**Cxcl5 (C-X-C motif chemokine 5), Mus musculus [P50228]**

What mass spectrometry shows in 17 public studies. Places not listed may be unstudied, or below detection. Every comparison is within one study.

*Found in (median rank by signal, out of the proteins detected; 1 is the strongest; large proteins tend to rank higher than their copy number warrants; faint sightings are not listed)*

saliva  #970 of 2700 (1 study)
pancreatic cancer organoids  #1800 of 5100 (1 study)
blood myeloid cells  #3500 of 6000 (1 study)
embryonic fibroblasts  #3600 of 6500 (2 studies, 2400 to 4800)
spleen  #4300 of 8700 (2 studies, 3300 to 5200)

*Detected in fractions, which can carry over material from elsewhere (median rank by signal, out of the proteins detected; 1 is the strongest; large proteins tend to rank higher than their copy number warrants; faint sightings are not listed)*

blood serum, depleted of abundant proteins  #72 of 1700 (2 studies, 64 to 81)
pancreatic cancer cell lines, culture medium  #48 of 650 (1 study)
blood serum, LDL  #50 of 400 (1 study)
blood serum, VLDL  #100 of 960 (1 study)
gonadal white adipocytes, culture medium  #290 of 6900 (1 study)
8661 pancreatic cancer cells, culture medium  #560 of 2600 (1 study)

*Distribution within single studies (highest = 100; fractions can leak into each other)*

fractions of 4T1 cells: 2800 g pellet 100, motile vesicles 40, large extracellular vesicles 28, blebbisomes 22, down to small extracellular vesicles 11

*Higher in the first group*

low-quality vs standard-quality feeder layer, medium at 6 h [conditioned medium of lethally irradiated mouse 3T3-J2 fibroblast feeder cells]: 59× (n=3)
low-quality vs standard-quality feeder layer, medium at 16 h [conditioned medium of lethally irradiated mouse 3T3-J2 fibroblast feeder cells]: 10× (n=3)
4 weeks vs 1 week of age [spleen of C57BL/6J mice]: 1.6× (n=10)

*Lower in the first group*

medium from Atg7 knockout adipocytes vs medium from wild type adipocytes, both on high-fat diet [medium conditioned for 24 h by gonadal white adipose tissue adipocytes from high-fat-diet-fed mice]: 69× (n=4)
BB94 vs DMSO [conditioned medium of cultured pancreatic cancer cells derived from KPCP mouse tumors]: 1.7× (n=3)

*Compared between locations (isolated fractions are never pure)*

MoVes vs small EVs [extracellular vesicles from mouse 4T1 breast cancer cells]: 4.2× higher (n=3)